Daphnia magna APZ42_016485 (RNA helicase)

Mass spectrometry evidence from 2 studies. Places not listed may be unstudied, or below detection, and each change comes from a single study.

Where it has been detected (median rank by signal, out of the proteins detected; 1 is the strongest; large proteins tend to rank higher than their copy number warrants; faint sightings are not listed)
gut	rank 310 of 5000 (1 study)
whole organism	rank 540 of 2300 (1 study)
whole body	rank 880 of 4400 (1 study)